Title: Mus musculus Dmac2 Distal membrane-arm assembly complex protein 2

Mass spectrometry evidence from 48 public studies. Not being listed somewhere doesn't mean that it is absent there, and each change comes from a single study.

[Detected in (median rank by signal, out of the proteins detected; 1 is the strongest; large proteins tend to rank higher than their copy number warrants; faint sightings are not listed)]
hippocampal neurons — no. 3200 of 8000 (1 study)
kidney tubules — no. 3000 of 6600 (1 study)
liver — no. 2900 of 5900 (8 studies, middle half 920 to 5500)
hepatoma cells — no. 3700 of 8600 (1 study)
KP-1 cells — no. 2400 of 3600 (1 study)
KPK cells — no. 2500 of 3700 (1 study)
hematopoietic progenitor cells — no. 3400 of 6600 (1 study)
bone marrow inflammatory monocytes — no. 3800 of 6700 (1 study)
brown adipose tissue — no. 3600 of 5600 (2 studies, 3400 to 3700)
kidney — no. 4200 of 7400 (3 studies, 450 to 5000)
heart — no. 3700 of 5500 (3 studies, 2900 to 3800)
cardiomyocytes — no. 3900 of 5800 (2 studies, 3500 to 4200)
astrocytes — no. 4200 of 6800 (2 studies, 4200 to 4300)
CD8+ T cells — no. 4400 of 7100 (2 studies, 3800 to 4900)
immortalized bone marrow-derived macrophages — no. 4200 of 6300 (1 study)
retina — no. 4700 of 7700 (1 study)
mini-oocytes — no. 4200 of 6000 (1 study)
hepatocytes — no. 4600 of 7100 (2 studies, 4300 to 5000)
BV-2 cells — no. 5200 of 8100 (1 study)
round spermatids — no. 4800 of 7000 (1 study)
spinal cord stem cell cultures — no. 5100 of 7700 (1 study)
IMG microglial cells — no. 5100 of 7300 (1 study)
intestinal epithelial cells — no. 5100 of 7300 (1 study)
blood progenitor cells — no. 5400 of 8300 (1 study)
brain — no. 6200 of 9700 (2 studies, 6100 to 6300)
cortical neurons — no. 5800 of 8600 (1 study)

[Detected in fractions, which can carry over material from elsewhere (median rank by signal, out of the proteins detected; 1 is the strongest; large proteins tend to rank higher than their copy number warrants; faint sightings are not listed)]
cortical neuron neurites, neurites — no. 1200 of 4500 (1 study)

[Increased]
anti-CD40 + IL-4 (40 h) vs naive — B cells purified from lymph nodes of adult C57BL/6 mice — 2.1-fold (n=3)
anti-IgM + anti-CD40 + IL-4 (40 h) vs naive — B cells purified from lymph nodes of adult C57BL/6 mice — 1.6-fold (n=3)
anti-IgM + IL-4 (40 h) vs naive — B cells purified from lymph nodes of adult C57BL/6 mice — 1.9-fold (n=3)
CD3/CD28 activation for 24 h vs non-stimulated, empty vector — primary CD4+ T cells from mice transduced with an empty vector — 1.6-fold (n=4)
CD3/CD28 activation for 48 h vs non-stimulated, empty vector — primary CD4+ T cells from mice transduced with an empty vector — 2.1-fold (n=4)
4 weeks vs 1 week of age — kidney of C57BL/6J mice — 1.6-fold (n=10)
zygotene vs leptotene spermatocytes — sorted male germ cells from mouse testis — 2-fold (n=3)
early pachytene vs zygotene spermatocytes — sorted male germ cells from mouse testis — 2.9-fold (n=3)
cold (5 °C) vs thermoneutral (30 °C), 3 weeks — subcutaneous white adipose tissue of male C57BL/6J mice — 3.2-fold (n=5)

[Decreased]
Elp3 knockout vs control, both with 50 nM rapamycin — mouse EPP2 pancreatic cancer cells with doxycycline-induced Cas9 — 1.5-fold (n=5)
LPS (24 h) vs untreated, in Kdm5b knockout cells — immortalized adult-derived mouse microglial (IMG) cells — 1.6-fold (n=3)
Psmb7 knockout vs ROSA control knockout, both stimulated with LPS — RAW264.7-Dox-Cas9 mouse macrophage cells with Cas9 induced by doxycycline — 1.8-fold (n=3)
round spermatids vs late diplotene spermatocytes — sorted male germ cells from mouse testis — 2.8-fold (n=3)

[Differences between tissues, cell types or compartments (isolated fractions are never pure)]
lobule layer 8 vs lobule layer 1 — hepatocytes sorted by CD73 and E-cadherin from mouse liver — 2.1-fold higher (n=5)